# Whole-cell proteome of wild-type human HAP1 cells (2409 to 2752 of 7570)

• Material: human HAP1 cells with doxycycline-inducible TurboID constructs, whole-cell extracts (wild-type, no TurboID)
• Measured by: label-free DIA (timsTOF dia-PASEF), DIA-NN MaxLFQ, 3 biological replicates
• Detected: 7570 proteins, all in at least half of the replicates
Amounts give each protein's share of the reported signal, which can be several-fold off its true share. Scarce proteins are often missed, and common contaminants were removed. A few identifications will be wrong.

rank	gene	protein	abundance (ppm)
2409	NFU1	NFU1 iron-sulfur cluster scaffold homolog, mitochondrial	66
2410	TIMELESS	Protein timeless homolog	66
2411	BIRC5	Baculoviral IAP repeat-containing protein 5	66
2412	PNISR	Arginine/serine-rich protein PNISR	66
2413	PKN1	Serine/threonine-protein kinase N1	66
2414	PCYT1A	Choline-phosphate cytidylyltransferase A	66
2415	ALG2	Alpha-1,3/1,6-mannosyltransferase ALG2	66
2416	TNS3	Tensin-3	66
2417	PYM1	Partner of Y14 and mago	66
2418	TP53RK	EKC/KEOPS complex subunit TP53RK	66
2419	TUBGCP2	Gamma-tubulin complex component 2	66
2420	AACS	Acetoacetyl-CoA synthetase	66
2421	POGLUT3	Protein O-glucosyltransferase 3	66
2422	PARP14	Protein mono-ADP-ribosyltransferase PARP14	66
2423	MVB12A	Multivesicular body subunit 12A	66
2424	GOLPH3	Golgi phosphoprotein 3	66
2425	MAD2L2	Mitotic spindle assembly checkpoint protein MAD2B	66
2426	WDR11	WD repeat-containing protein 11	66
2427	THYN1	Thymocyte nuclear protein 1	66
2428	USP16	Ubiquitin carboxyl-terminal hydrolase 16	66
2429	DERA	Deoxyribose-phosphate aldolase	66
2430	ACADVL	Very long-chain specific acyl-CoA dehydrogenase, mitochondrial	66
2431	DCP1A	mRNA-decapping enzyme 1A	66
2432	ARID1A	AT-rich interactive domain-containing protein 1A	66
2433	RWDD4	RWD domain-containing protein 4	66
2434	SPC25	Kinetochore protein Spc25	66
2435	SCPEP1	Retinoid-inducible serine carboxypeptidase	66
2436	MED20	Mediator of RNA polymerase II transcription subunit 20	65
2437	ARMC1	Armadillo repeat-containing protein 1	65
2438	POLR2F	DNA-directed RNA polymerases I, II, and III subunit RPABC2	65
2439	RIOK1	Serine/threonine-protein kinase RIO1	65
2440	WDR33	pre-mRNA 3' end processing protein WDR33	65
2441	PALS2	Protein PALS2	65
2442	RBM5	RNA-binding protein 5	65
2443	AS3MT	Arsenite methyltransferase	65
2444	TLN2	Talin-2	65
2445	RPL26L1	Ribosomal protein uL24-like	65
2446	GLG1	Golgi apparatus protein 1	65
2447	NUDT11	Diphosphoinositol polyphosphate phosphohydrolase 3-beta	65
2448	SRPRB	Signal recognition particle receptor subunit beta	65
2449	YTHDC2	3'-5' RNA helicase YTHDC2	65
2450	MAP1A	Microtubule-associated protein 1A	65
2451	BABAM2	BRISC and BRCA1-A complex member 2	65
2452	SUGP1	SURP and G-patch domain-containing protein 1	65
2453	PHF14	PHD finger protein 14	65
2454	MTFR1	Mitochondrial fission regulator 1	65
2455	LYRM7	Complex III assembly factor LYRM7	65
2456	COTL1	Coactosin-like protein	65
2457	RAB11FIP1	Rab11 family-interacting protein 1	65
2458	DDX41	Probable ATP-dependent RNA helicase DDX41	65
2459	TM9SF2	Transmembrane 9 superfamily member 2	64
2460	CHMP1B	Charged multivesicular body protein 1b	64
2461	MGME1	Mitochondrial genome maintenance exonuclease 1	64
2462	RPS6KA3	Ribosomal protein S6 kinase alpha-3	64
2463	MRPL1	Large ribosomal subunit protein uL1m	64
2464	TJP1	Tight junction protein 1	64
2465	M6PR	Cation-dependent mannose-6-phosphate receptor	64
2466	CLPB	Mitochondrial disaggregase	64
2467	NCOA5	Nuclear receptor coactivator 5	64
2468	STAU2	Double-stranded RNA-binding protein Staufen homolog 2	64
2469	MYO1C	Unconventional myosin-Ic	64
2470	CCN1	CCN family member 1	64
2471	BPNT1	3'(2'),5'-bisphosphate nucleotidase 1	64
2472	UBE2T	Ubiquitin-conjugating enzyme E2 T	64
2473	NKIRAS2	NF-kappa-B inhibitor-interacting Ras-like protein 2	64
2474	CFAP20	Cilia- and flagella-associated protein 20	64
2475	CAAP1	Caspase activity and apoptosis inhibitor 1	64
2476	RABEP1	Rab GTPase-binding effector protein 1	64
2477	PIK3C2A	Phosphatidylinositol 4-phosphate 3-kinase C2 domain-containing subunit alpha	64
2478	QTRT1	Queuine tRNA-ribosyltransferase catalytic subunit 1	64
2479	HIP1	Huntingtin-interacting protein 1	64
2480	ARL1	ADP-ribosylation factor-like protein 1	64
2481	AFG2B	ATPase family gene 2 protein homolog B	64
2482	SRA1	Steroid receptor RNA activator 1	64
2483	MITD1	MIT domain-containing protein 1	64
2484	TSFM	Elongation factor Ts, mitochondrial	64
2485	HCLS1	Hematopoietic lineage cell-specific protein	64
2486	MFF	Mitochondrial fission factor	64
2487	SH3PXD2B	SH3 and PX domain-containing protein 2B	64
2488	SUFU	Suppressor of fused homolog	64
2489	INCENP	Inner centromere protein	64
2490	NDUFA2	NADH dehydrogenase [ubiquinone] 1 alpha subcomplex subunit 2	64
2491	EXOC1	Exocyst complex component 1	64
2492	CDC27	Cell division cycle protein 27 homolog	63
2493	P3H1	Prolyl 3-hydroxylase 1	63
2494	AAMDC	Mth938 domain-containing protein	63
2495	TRIM24	Transcription intermediary factor 1-alpha	63
2496	COPS7B	COP9 signalosome complex subunit 7b	63
2497	DPY30	Protein dpy-30 homolog	63
2498	LYPLA2	Acyl-protein thioesterase 2	63
2499	ATG4B	Cysteine protease ATG4B	63
2500	DARS2	Aspartate--tRNA ligase, mitochondrial	63
2501	LMBRD2	G-protein coupled receptor-associated protein LMBRD2	63
2502	GNA13	Guanine nucleotide-binding protein subunit alpha-13	63
2503	PDXDC1	Pyridoxal-dependent decarboxylase domain-containing protein 1	63
2504	FAM120C	Constitutive coactivator of PPAR-gamma-like protein 2	63
2505	CMTR1	Cap-specific mRNA (nucleoside-2'-O-)-methyltransferase 1	63
2506	ITPK1	Inositol-tetrakisphosphate 1-kinase	63
2507	MPG	DNA-3-methyladenine glycosylase	63
2508	MPRIP	Myosin phosphatase Rho-interacting protein	63
2509	ZMYM1	Zinc finger MYM-type protein 1	63
2510	RBMX2	RNA-binding motif protein, X-linked 2	63
2511	VPS4A	Vacuolar protein sorting-associated protein 4A	63
2512	C1orf122	Uncharacterized protein C1orf122	63
2513	COX6C	Cytochrome c oxidase subunit 6C	63
2514	URB2	Unhealthy ribosome biogenesis protein 2 homolog	63
2515	CEP55	Centrosomal protein of 55 kDa	63
2516	ASB3	Ankyrin repeat and SOCS box protein 3	63
2517	CYB5B	Cytochrome b5 type B	63
2518	NOP53	Ribosome biogenesis protein NOP53	63
2519	COBLL1	Cordon-bleu protein-like 1	63
2520	ORC2	Origin recognition complex subunit 2	63
2521	DHX8	ATP-dependent RNA helicase DHX8	63
2522	IMP4	U3 small nucleolar ribonucleoprotein protein IMP4	63
2523	TBL1XR1	F-box-like/WD repeat-containing protein TBL1XR1	63
2524	MTR	Methionine synthase	63
2525	MTCH2	Mitochondrial carrier homolog 2	63
2526	PPIE	Peptidyl-prolyl cis-trans isomerase E	63
2527	SEPTIN6	Septin-6	63
2528	TRMT5	tRNA (guanine(37)-N(1))-methyltransferase	63
2529	CTR9	RNA polymerase-associated protein CTR9 homolog	63
2530	OSBP	Oxysterol-binding protein 1	62
2531	BAG3	BAG family molecular chaperone regulator 3	62
2532	EPS15L1	Epidermal growth factor receptor substrate 15-like 1	62
2533	CCS	Copper chaperone for superoxide dismutase	62
2534	KRR1	KRR1 small subunit processome component homolog	62
2535	UQCRB	Cytochrome b-c1 complex subunit 7	62
2536	DDX10	Probable ATP-dependent RNA helicase DDX10	62
2537	TAF2	Transcription initiation factor TFIID subunit 2	62
2538	HSPA13	Heat shock 70 kDa protein 13	62
2539	INPPL1	Phosphatidylinositol 3,4,5-trisphosphate 5-phosphatase 2	62
2540	WASL	Actin nucleation-promoting factor WASL	62
2541	FKBP8	Peptidyl-prolyl cis-trans isomerase FKBP8	62
2542	NSD3	Histone-lysine N-methyltransferase NSD3	62
2543	NT5C3A	Cytosolic 5'-nucleotidase 3A	62
2544	PARVB	Beta-parvin	62
2545	VPS39	Vam6/Vps39-like protein	62
2546	HSD17B11	Estradiol 17-beta-dehydrogenase 11	62
2547	PPM1B	Protein phosphatase 1B	62
2548	PRRC2B	Protein PRRC2B	62
2549	RIC8A	Chaperone Ric-8A	62
2550	MFGE8	Lactadherin	62
2551	NIT2	Omega-amidase NIT2	62
2552	MRPL58	Large ribosomal subunit protein mL62	62
2553	DCTN4	Dynactin subunit 4	62
2554	NIPSNAP3A	Protein NipSnap homolog 3A	62
2555	LDOC1	Protein LDOC1	62
2556	SEC24B	Protein transport protein Sec24B	62
2557	DCAF1	DDB1- and CUL4-associated factor 1	62
2558	DPP9	Dipeptidyl peptidase 9	62
2559	ACTR10	Actin-related protein 10	61
2560	PPIL4	Peptidyl-prolyl cis-trans isomerase-like 4	61
2561	WRAP53	Telomerase Cajal body protein 1	61
2562	COX7C	Cytochrome c oxidase subunit 7C, mitochondrial	61
2563	ARFGAP1	ADP-ribosylation factor GTPase-activating protein 1	61
2564	ASCC2	Activating signal cointegrator 1 complex subunit 2	61
2565	MMTAG2	Multiple myeloma tumor-associated protein 2	61
2566	ARMC6	Armadillo repeat-containing protein 6	61
2567	COMMD9	COMM domain-containing protein 9	61
2568	INTS9	Integrator complex subunit 9	61
2569	FAM3C	Protein FAM3C	61
2570	KDM3B	Lysine-specific demethylase 3B	61
2571	COMMD8	COMM domain-containing protein 8	61
2572	NOP9	Nucleolar protein 9	61
2573	GLYR1	Cytokine-like nuclear factor N-PAC	61
2574	TOMM6	Mitochondrial import receptor subunit TOM6 homolog	61
2575	COLGALT2	Procollagen galactosyltransferase 2	61
2576	MRGBP	MRG/MORF4L-binding protein	61
2577	CFDP1	Craniofacial development protein 1	61
2578	LACTB	Serine beta-lactamase-like protein LACTB, mitochondrial	61
2579	PAK4	Serine/threonine-protein kinase PAK 4	61
2580	SAR1B	Small COPII coat GTPase SAR1B	61
2581	RNF214	RING finger protein 214	61
2582	ZFAND6	AN1-type zinc finger protein 6	61
2583	ATP6AP2	Renin receptor	61
2584	USP1	Ubiquitin carboxyl-terminal hydrolase 1	61
2585	RAB5B	Ras-related protein Rab-5B	61
2586	NOL9	Polynucleotide 5'-hydroxyl-kinase NOL9	61
2587	NSRP1	Nuclear speckle splicing regulatory protein 1	61
2588	MICU2	Calcium uptake protein 2, mitochondrial	61
2589	ANKRD50	Ankyrin repeat domain-containing protein 50	61
2590	STXBP1	Syntaxin-binding protein 1	61
2591	PDCD2	Programmed cell death protein 2	61
2592	MRPS11	Small ribosomal subunit protein uS11m	61
2593	ZNF622	Cytoplasmic 60S subunit biogenesis factor ZNF622	60
2594	NDUFB9	NADH dehydrogenase [ubiquinone] 1 beta subcomplex subunit 9	60
2595	GNG12	Guanine nucleotide-binding protein G(I)/G(S)/G(O) subunit gamma-12	60
2596	PMF1	Polyamine-modulated factor 1	60
2597	NPM3	Nucleoplasmin-3	60
2598	FAM114A2	Protein FAM114A2	60
2599	TJP2	Tight junction protein 2	60
2600	FAIM	Fas apoptotic inhibitory molecule 1	60
2601	IARS2	Isoleucine--tRNA ligase, mitochondrial	60
2602	ENDOG	Endonuclease G, mitochondrial	60
2603	MEA1	Male-enhanced antigen 1	60
2604	RTN3	Reticulon-3	60
2605	SNUPN	Snurportin-1	60
2606	PRPF39	Pre-mRNA-processing factor 39	60
2607	UBE2Z	Ubiquitin-conjugating enzyme E2 Z	60
2608	MAN2B1	Lysosomal alpha-mannosidase	60
2609	MYO5A	Unconventional myosin-Va	60
2610	CTSA	Lysosomal protective protein	60
2611	NCDN	Neurochondrin	60
2612	EXOC7	Exocyst complex component 7	60
2613	PDXK	Pyridoxal kinase	60
2614	GTSE1	G2 and S phase-expressed protein 1	60
2615	RPRD2	Regulation of nuclear pre-mRNA domain-containing protein 2	60
2616	EPN1	Epsin-1	60
2617	GEMIN4	Gem-associated protein 4	60
2618	SACM1L	Phosphatidylinositol-3-phosphatase SAC1	60
2619	ATP1B3	Sodium/potassium-transporting ATPase subunit beta-3	60
2620	TMT1A	Thiol S-methyltransferase TMT1A	60
2621	ATXN2	Ataxin-2	60
2622	ILVBL	2-hydroxyacyl-CoA lyase 2	60
2623	NDUFA6	NADH dehydrogenase [ubiquinone] 1 alpha subcomplex subunit 6	60
2624	NDUFB4	NADH dehydrogenase [ubiquinone] 1 beta subcomplex subunit 4	60
2625	CDH2	Cadherin-2	60
2626	ATAD2	ATPase family AAA domain-containing protein 2	60
2627	TTYH3	Protein tweety homolog 3	60
2628	SORT1	Sortilin	60
2629	CUSTOS	Protein CUSTOS	60
2630	TLE5	TLE family member 5	60
2631	ZC3HAV1L	Zinc finger CCCH-type antiviral protein 1-like	60
2632	NELFA	Negative elongation factor A	60
2633	STRBP	Spermatid perinuclear RNA-binding protein	59
2634	GSK3A	Glycogen synthase kinase-3 alpha	59
2635	WNK1	Serine/threonine-protein kinase WNK1	59
2636	ATAD1	Outer mitochondrial transmembrane helix translocase	59
2637	MAP7D1	MAP7 domain-containing protein 1	59
2638	PIAS4	E3 SUMO-protein ligase PIAS4	59
2639	PRPF38A	Pre-mRNA-splicing factor 38A	59
2640	POLR1G	DNA-directed RNA polymerase I subunit RPA34	59
2641	ENTPD6	Ectonucleoside triphosphate diphosphohydrolase 6	59
2642	POLD2	DNA polymerase delta subunit 2	59
2643	TPRKB	EKC/KEOPS complex subunit TPRKB	59
2644	PTPN1	Tyrosine-protein phosphatase non-receptor type 1	59
2645	MLF2	Myeloid leukemia factor 2	59
2646	TTC4	Tetratricopeptide repeat protein 4	59
2647	HMG20A	High mobility group protein 20A	59
2648	AURKA	Aurora kinase A	59
2649	HCCS	Holocytochrome c-type synthase	59
2650	MAPK14	Mitogen-activated protein kinase 14	59
2651	SRXN1	Sulfiredoxin-1	59
2652	SETDB1	Histone-lysine N-methyltransferase SETDB1	59
2653	FNTB	Protein farnesyltransferase subunit beta	59
2654	AHCYL1	S-adenosylhomocysteine hydrolase-like protein 1	59
2655	PRSS12	Neurotrypsin	59
2656	MRPL24	Large ribosomal subunit protein uL24m	59
2657	SAPCD2	Suppressor APC domain-containing protein 2	59
2658	DPYSL4	Dihydropyrimidinase-related protein 4	59
2659	ZCCHC8	Zinc finger CCHC domain-containing protein 8	59
2660	GID8	Glucose-induced degradation protein 8 homolog	59
2661	ASAH1	Acid ceramidase	59
2662	RAD23A	UV excision repair protein RAD23 homolog A	59
2663	MT-CO2	Cytochrome c oxidase subunit 2	59
2664	USP11	Ubiquitin carboxyl-terminal hydrolase 11	59
2665	NOP14	Nucleolar protein 14	59
2666	VPS37B	Vacuolar protein sorting-associated protein 37B	59
2667	SRPRA	Signal recognition particle receptor subunit alpha	59
2668	BDH2	Dehydrogenase/reductase SDR family member 6	59
2669	TMCO1	Calcium load-activated calcium channel	59
2670	RUFY1	RUN and FYVE domain-containing protein 1	59
2671	UBR7	Putative E3 ubiquitin-protein ligase UBR7	59
2672	SCOC	Short coiled-coil protein	59
2673	MAGT1	Dolichyl-diphosphooligosaccharide--protein glycosyltransferase subunit MAGT1	59
2674	OCRL	Inositol polyphosphate 5-phosphatase OCRL	59
2675	COIL	Coilin	59
2676	PPFIBP2	Liprin-beta-2	59
2677	HAGH	Hydroxyacylglutathione hydrolase, mitochondrial	58
2678	NAP1L5	Nucleosome assembly protein 1-like 5	58
2679	PRKAG1	5'-AMP-activated protein kinase subunit gamma-1	58
2680	MRPL41	Large ribosomal subunit protein mL41	58
2681	BUB1B	Mitotic checkpoint serine/threonine-protein kinase BUB1 beta	58
2682	URB1	Nucleolar pre-ribosomal-associated protein 1	58
2683	EIF4G3	Eukaryotic translation initiation factor 4 gamma 3	58
2684	DMXL1	DmX-like protein 1	58
2685	CRELD2	Protein disulfide isomerase CRELD2	58
2686	THUMPD1	THUMP domain-containing protein 1	58
2687	THOC6	THO complex subunit 6	58
2688	GMPR2	GMP reductase 2	58
2689	AP1S2	AP-1 complex subunit sigma-2	58
2690	FOXK1	Forkhead box protein K1	58
2691	TBRG4	FAST kinase domain-containing protein 4	58
2692	CUL5	Cullin-5	58
2693	BTAF1	TATA-binding protein-associated factor 172	58
2694	RTCA	RNA 3'-terminal phosphate cyclase	58
2695	BROX	BRO1 domain-containing protein BROX	58
2696	EIF2B4	Translation initiation factor eIF2B subunit delta	58
2697	KPNA4	Importin subunit alpha-3	58
2698	NEMF	Ribosome quality control complex subunit NEMF	58
2699	RABGGTA	Geranylgeranyl transferase type-2 subunit alpha	58
2700	TIMM10	Mitochondrial import inner membrane translocase subunit Tim10	58
2701	TTC27	Tetratricopeptide repeat protein 27	58
2702	SAP30	Histone deacetylase complex subunit SAP30	58
2703	MRPS21	Small ribosomal subunit protein bS21m	58
2704	LSM14B	Protein LSM14 homolog B	58
2705	CTTNBP2NL	CTTNBP2 N-terminal-like protein	58
2706	HEBP1	Heme-binding protein 1	58
2707	MAP3K20	Mitogen-activated protein kinase kinase kinase 20	58
2708	SURF6	Surfeit locus protein 6	58
2709	ADI1	Acireductone dioxygenase	58
2710	RAB5A	Ras-related protein Rab-5A	58
2711	WDR48	WD repeat-containing protein 48	58
2712	TMF1	TATA element modulatory factor	58
2713	PER3	Period circadian protein homolog 3	58
2714	PHKG2	Phosphorylase b kinase gamma catalytic chain, liver/testis isoform	58
2715	ACTR1B	Beta-centractin	58
2716	WDR45B	WD repeat domain phosphoinositide-interacting protein 3	57
2717	THOC7	THO complex subunit 7	57
2718	TTF2	Transcription termination factor 2	57
2719	PHF3	PHD finger protein 3	57
2720	MRPL47	Large ribosomal subunit protein uL29m	57
2721	GTF2E2	Transcription initiation factor IIE subunit beta	57
2722	QSER1	Glutamine and serine-rich protein 1	57
2723	USP15	Ubiquitin carboxyl-terminal hydrolase 15	57
2724	SNAPIN	SNARE-associated protein Snapin	57
2725	LIMS1	LIM and senescent cell antigen-like-containing domain protein 1	57
2726	AFDN	Afadin	57
2727	DCK	Deoxycytidine kinase	57
2728	NDUFAF3	NADH dehydrogenase [ubiquinone] 1 alpha subcomplex assembly factor 3	57
2729	PPP1R8	Nuclear inhibitor of protein phosphatase 1	57
2730	ADPRS	ADP-ribosylhydrolase ARH3	57
2731	VASP	Vasodilator-stimulated phosphoprotein	57
2732	KIFC1	Kinesin-like protein KIFC1	57
2733	CLASP1	CLIP-associating protein 1	57
2734	GLE1	mRNA export factor GLE1	57
2735	SLC25A13	Electrogenic aspartate/glutamate antiporter SLC25A13, mitochondrial	57
2736	PPP2R5E	Serine/threonine-protein phosphatase 2A 56 kDa regulatory subunit epsilon isoform	57
2737	TWF2	Twinfilin-2	57
2738	POLR2J	DNA-directed RNA polymerase II subunit RPB11-a	57
2739	POGLUT2	Protein O-glucosyltransferase 2	57
2740	DDA1	DET1- and DDB1-associated protein 1	57
2741	SMAD3	Mothers against decapentaplegic homolog 3	57
2742	UQCC2	Ubiquinol-cytochrome c reductase complex assembly factor 2	57
2743	RNF40	E3 ubiquitin-protein ligase BRE1B	57
2744	SCAMP1	Secretory carrier-associated membrane protein 1	57
2745	NDUFA10	NADH dehydrogenase [ubiquinone] 1 alpha subcomplex subunit 10, mitochondrial	57
2746	ECI2	Enoyl-CoA delta isomerase 2	57
2747	TMX2	Thioredoxin-related transmembrane protein 2	57
2748	NUSAP1	Nucleolar and spindle-associated protein 1	56
2749	NUMB	Protein numb homolog	56
2750	POLA1	DNA polymerase alpha catalytic subunit	56
2751	BAIAP2	BAR/IMD domain-containing adapter protein 2	56
2752	PBRM1	Protein polybromo-1	56